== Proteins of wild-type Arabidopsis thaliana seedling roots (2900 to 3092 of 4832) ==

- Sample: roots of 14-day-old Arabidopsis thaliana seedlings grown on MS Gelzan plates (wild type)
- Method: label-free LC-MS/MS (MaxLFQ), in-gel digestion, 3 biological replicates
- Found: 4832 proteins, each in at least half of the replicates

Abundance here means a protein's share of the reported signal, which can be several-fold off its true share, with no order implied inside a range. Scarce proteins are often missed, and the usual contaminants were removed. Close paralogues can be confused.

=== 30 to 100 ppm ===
gene	accession	protein name
ABA2	Q9C826	Xanthoxin dehydrogenase
ABCB25	Q9LVM1	ABC transporter B family member 25, mitochondrial
ABCC14	Q9LZJ5	ABC transporter C family member 14
AGD7	O80925	ADP-ribosylation factor GTPase-activating protein AGD7
AHL23	O23620	AT-hook motif nuclear-localized protein 23
AHP2	Q9ZNV8	Histidine-containing phosphotransfer protein 2
ALG11	Q9XEE9	GDP-Man:Man(3)GlcNAc(2)-PP-Dol alpha-1,2-mannosyltransferase
AN	O23702	C-terminal binding protein AN
AP5M	Q8W0Z6	AP-5 complex subunit mu
APA3	Q9XEC4	Aspartic proteinase A3
APRF1	Q9LYK6	Protein ANTHESIS POMOTING FACTOR 1
APUM5	Q9LJX4	Pumilio homolog 5
ARO2	AT5G66200.1	armadillo repeat only 2
At1g02360	AT1G02360	Glycoside hydrolase family 19 catalytic domain-containing protein
At1g03030	AT1G03030	(thale cress) hypothetical protein
At1g19110	AT1G19110	Inter-alpha-trypsin inhibitor heavy chain-like protein
At1g29980	AT1G29980	Uncharacterized protein T1P2.9
At1g32060	P25697	Phosphoribulokinase, chloroplastic
At1g51560	AT1G51560	CREG-like beta-barrel domain-containing protein
At1g56140	C0LGH3	Probable LRR receptor-like serine/threonine-protein kinase At1g56140
At1g58060	F4I9Q5	DExH-box ATP-dependent RNA helicase DExH7, chloroplastic
At1g60080	AT1G60080	Ribosomal RNA-processing protein 43
At1g60770	O22714	Large ribosomal subunit protein mL101 (rPPR4)
At1g67280	Q8W593	Probable lactoylglutathione lyase, chloroplastic
At1g69340	AT1G69340	(thale cress) hypothetical protein
At2g18990	O64628	Thioredoxin domain-containing protein 9 homolog
At2g25670	AT2G25670	(thale cress) hypothetical protein
At2g31800	AT2G31800	Protein kinase domain-containing protein
At2g35605	AT2G35605	(thale cress) hypothetical protein
At2g36300	AT2G36300	Protein YIP
At2g37020	AT2G37020	Translin family protein
At2g45060	AT2G45060	Alanine-tRNA ligase
At2g45990	AT2G45990	Ribosomal RNA small subunit methyltransferase G
At3g07660	AT3G07660	Flocculation protein (DUF1296)
At3g07690	Q9S785	Glycerol-3-phosphate dehydrogenase [NAD(+)] At3g07690, cytosolic
At3g20720	AT3G20720	Amino-terminal region of chorein
At3g22220	AT3G22220	HAT transposon superfamily
At3g27390	Q8GUM4	Uncharacterized membrane protein At3g27390
At3g51350	AT3G51350	Eukaryotic aspartyl protease family protein
At3g52610	AT3G52610	GATA zinc finger protein
At3g54290	AT3G54290	At3g54290
At3g59650	AT3G59650	Large ribosomal subunit protein mL43
At4g04320	AT4G04320	Malonyl-CoA decarboxylase family protein
At4g23470	AT4G23470	PLAC8 family protein
At4g24780	Q9C5M8	Probable pectate lyase 18
At4g25835	Q8RY66	AAA-ATPase At4g25835
At4g26620	AT4G26620	Sucrase-like protein
At4g30140	Q9SZW7	GDSL esterase/lipase At4g30140
At4g31140	Q9M088	Glucan endo-1,3-beta-glucosidase 5
At4g33120	AT4G33120	Uncharacterized protein
At4g36440	AT4G36440	G-protein coupled receptor
At4g39880	AT4G39880	Large ribosomal subunit protein uL23m
At5g03430	AT5G03430	FAD synthase
At5g14430	Q8VZV7	Probable methyltransferase PMT9
At5g17010	Q6AWX0	D-xylose-proton symporter-like 2
At5g19120	AT5G19120	AT5g19120/T24G5_20
At5g23400	AT5G23400	(thale cress) hypothetical protein
At5g24690	AT5G24690	Uncharacterized protein At5g24690
At5g44480	Q9FI17	Putative UDP-arabinose 4-epimerase 4
At5g58410	Q9FGI1	E3 ubiquitin-protein ligase listerin
AtLETM1	AT3G59820.1	leucine zipper-EF-hand-containing transmembrane protein 1
AtLETM2	AT1G65540.1	leucine zipper-EF-hand-containing transmembrane protein 2
AVT1C	F4IUW3	Amino acid transporter AVT1C
BGLU46	O80690	Beta-glucosidase 46
BI-1	Q9LD45	Bax inhibitor 1
BON1	Q941L3	Protein BONZAI 1
CBSCBSPB1	Q9FMV3	CBS domain-containing protein CBSCBSPB1
CDI	Q9XIP8	Protein CDI
CDKF-1	O80345	Cyclin-dependent kinase F-1
CKL3	Q93Z18	Casein kinase 1-like protein 3
CLPP4	Q94B60	ATP-dependent Clp protease proteolytic subunit 4, chloroplastic
CLPX3	Q66GN9	CLP protease regulatory subunit CLPX3, mitochondrial
COV1	F4IUE7	Protein CONTINUOUS VASCULAR RING 1
CPK6	Q38872	Calcium-dependent protein kinase 6
CPRD49	Q9SRM5	GDSL esterase/lipase CPRD49
CSP4	Q38896	Cold shock domain-containing protein 4
CTI1	AT1G42960	Carboxyltransferase Interactor1
CXE12	Q9SMN0	Probable carboxylesterase 12
CYP18-2	Q9SIH1	Peptidyl-prolyl cis-trans isomerase CYP18-2
CYP89A5	AT1G64950	cytochrome P450, family 89, subfamily A, polypeptide 5
DELTA-ADR	Q9C744	AP-3 complex subunit delta
DEM1	AT4G33400	DEFECTIVE EMBRYO AND MERISTEMS 1
DRT101	P57750	Phosphoacetylglucosamine mutase
DYRKP-2B	AT1G73450.1	plant-specific dual-specificity tyrosine phosphorylation-regulated kinase 2B
EIF(ISO)4G2	O82233	Eukaryotic translation initiation factor isoform 4G-2
ELI5	Q8RY79	Phenylacetaldehyde synthase
EMB1187	O81024	Probable ethanolamine kinase
EPSIN2	Q67YI9	Clathrin interactor EPSIN 2
ERD3	Q94II3	Probable methyltransferase PMT21
EXPA13	Q9M9P0	Expansin-A13
FAP1	Q9M1X2	Fatty-acid-binding protein 1
FAX1	Q93V66	Protein FATTY ACID EXPORT 1, chloroplastic
FKBP15-2	Q38936	Peptidyl-prolyl cis-trans isomerase FKBP15-2
FLR1	Q9LH52	Leucine-rich repeat protein FLOR 1
FTSH12	Q9SAJ3	ATP-dependent zinc metalloprotease FTSH 12, chloroplastic
FTSH2	O80860	ATP-dependent zinc metalloprotease FTSH 2, chloroplastic
FY	Q6NLV4	Flowering time control protein FY
GASA1	P46689	Gibberellin-regulated protein 1
GGT1	Q8VYW6	Glutathione hydrolase 1
GLCAK1	Q93ZC9	Glucuronokinase 1
GLO2	Q9LRS0	Glycolate oxidase 2
GPA1	P18064	Guanine nucleotide-binding protein alpha-1 subunit
HDA5	Q8RX28	Histone deacetylase 5
HDC1	AT5G08450.1	Histone Deacetylation Complex 1, RXT3-like
HISN6B	AT1G71920.3	HISTIDINE BIOSYNTHESIS 6B
HIT4	A2RVJ8	Protein HEAT INTOLERANT 4
HMT-2	Q9M1W4	Homocysteine S-methyltransferase 2
HP30-2	Q9FLT9	Chloroplastic import inner membrane translocase subunit HP30-2
ILP1	AT1G17210.1	IAP-like protein 1, ARABIDOPSIS IAP-LIKE PROTEIN
IMK2	Q9SCT4	Probably inactive leucine-rich repeat receptor-like protein kinase IMK2
KDSB	Q9C920	3-deoxy-manno-octulosonate cytidylyltransferase, mitochondrial
KIN13A	Q940B8	Kinesin-like protein KIN-13A
KIN14B	Q9FKP4	Kinesin-like protein KIN-14B
KIN14M	P46864	Kinesin-like protein KIN-14M
LHCB3	Q9S7M0	Chlorophyll a-b binding protein 3, chloroplastic
LPR2	Q949X9	Multicopper oxidase LPR2
LUH	O48847	Transcriptional corepressor LEUNIG_HOMOLOG
MDH2	P57106	Malate dehydrogenase 2, cytoplasmic
MKK5	Q8RXG3	Mitogen-activated protein kinase kinase 5
MLP43	Q9SSK5	MLP-like protein 43
MS3	Q0WNZ5	5-methyltetrahydropteroyltriglutamate--homocysteine methyltransferase 3, chloroplastic
MSL9	Q84M97	Mechanosensitive ion channel protein 9
NAGK	Q9SCL7	Acetylglutamate kinase, chloroplastic
OCT5	Q9SAK7	Organic cation/carnitine transporter 5
OEP80	Q9C5J8	Outer envelope protein 80, chloroplastic
OXR3	AT5G06260.1	oxidation resistance 3
PABN1	Q93VI4	Polyadenylate-binding protein 1
PAP7	Q8S341	Purple acid phosphatase 7
PAS2	Q8VZB2	Very-long-chain (3R)-3-hydroxyacyl-CoA dehydratase PASTICCINO 2
PBL1	Q8H186	Probable serine/threonine-protein kinase PBL1
PCBER1	Q9T030	Phenylcoumaran benzylic ether reductase 1
PDF1A	Q9FV53	Peptide deformylase 1A, chloroplastic/mitochondrial
PDS5C	Q8GUP3	Sister chromatid cohesion protein PDS5 homolog C
PER15	Q9SI16	Peroxidase 15
PEX7	Q9XF57	Peroxisome biogenesis protein 7
PFD2	Q9LJ98	Prefoldin subunit 2
PHF1	Q8GYE0	SEC12-like protein 1
PME46	Q9FF78	Probable pectinesterase/pectinesterase inhibitor 46
PPC4-2	O81716	Probable protein phosphatase 2C 21
PRA1B4	O80915	PRA1 family protein B4
PSAL	Q9SUI4	Photosystem I reaction center subunit XI, chloroplastic
PVA21	Q9LVU1	Vesicle-associated protein 2-1
PVA22	B9DHD7	Vesicle-associated protein 2-2
PVA41	Q1ECE0	Vesicle-associated protein 4-1
PWP2	Q8VYZ5	Periodic tryptophan protein 2
PXG4	Q9CAB7	Probable peroxygenase 4
RABF1	Q9CB01	Ras-related protein RABF1
RBP45A	Q9FPJ8	Polyadenylate-binding protein RBP45A
RBP45C	Q93W34	Polyadenylate-binding protein RBP45C
REIL1	Q8H1G5	Cytoplasmic 60S subunit biogenesis factor REI1 homolog 1
RER3	Q9C9Z2	Protein RETICULATA-RELATED 3, chloroplastic
RH18	Q9FLB0	DEAD-box ATP-dependent RNA helicase 18
RH3	Q8L7S8	DEAD-box ATP-dependent RNA helicase 3, chloroplastic
RH35	Q9LU46	DEAD-box ATP-dependent RNA helicase 35
RIBA1	P47924	Bifunctional riboflavin biosynthesis protein RIBA 1, chloroplastic
RID2	Q9LVD0	18S rRNA (guanine-N(7))-methyltransferase RID2
RNR1	Q9SJ20	Ribonucleoside-diphosphate reductase large subunit
RPL3B	Q9LRN8	Large ribosomal subunit protein uL3m
RPS1	Q93VC7	Small ribosomal subunit protein bS1c
rps5	P93014	Small ribosomal subunit protein uS5c
RRF	Q9M1X0	Ribosome-recycling factor, chloroplastic
SAE1A	Q8VY78	SUMO-activating enzyme subunit 1A
SDR1	Q9M2E2	(+)-neomenthol dehydrogenase
SDR3a	O80713	Short-chain dehydrogenase reductase 3a
SIF1	AT1G51830	stress induced factor 1
sks16	AT2G23630.1	SKU5 similar 16
SR34	O22315	Serine/arginine-rich-splicing factor SR34
SSL10	Q4V3D9	Protein STRICTOSIDINE SYNTHASE-LIKE 10
SULTR1;2	Q9MAX3	Sulfate transporter 1.2
TFCD	Q8L5R3	Tubulin-folding cofactor D
TOP1A	P30181	DNA topoisomerase 1 alpha
TOR	Q9FR53	Serine/threonine-protein kinase TOR
TOZ	Q9LFE2	Protein TORMOZ EMBRYO DEFECTIVE
TPS1	Q9SYM4	Alpha,alpha-trehalose-phosphate synthase [UDP-forming] 1
TRM7b	AT4G25730	tRNA methyltransferase 7b
TSA1	Q42529	Tryptophan synthase alpha chain, chloroplastic
UBP24	Q9FPS3	Ubiquitin carboxyl-terminal hydrolase 24
UEV1A	Q93YP0	Ubiquitin-conjugating enzyme E2 variant 1A
UGE5	Q9SN58	UDP-glucose 4-epimerase 5
UGT72E1	Q94A84	UDP-glycosyltransferase 72E1
UGT85A1	Q9SK82	UDP-glycosyltransferase 85A1
UGT89B1	Q9C9B0	Flavonol 3-O-glucosyltransferase UGT89B1
UGT90A1	Q9ZVX4	UDP-glycosyltransferase 90A1
UGT91A1	Q940V3	UDP-glycosyltransferase 91A1
UP3	Q9SIP1	Stress-response A/B barrel domain-containing protein UP3
UPL6	Q8RWB8	E3 ubiquitin-protein ligase UPL6
URE	Q9SR52	Urease
VPS18	F4IDS7	Vacuolar sorting protein 18
VPS41	P93043	Vacuolar protein sorting-associated protein 41 homolog
VPS53	Q0WQF4	Vacuolar protein sorting-associated protein 53 A
VPS54	F4JT76	Vacuolar protein sorting-associated protein 54, chloroplastic
XPO1B	F4IZR5	Protein EXPORTIN 1B
ZRF1a	AT3G11450.1	ZUOTIN-RELATED FACTOR 1a, gonidialess A/Zuotin related factor A1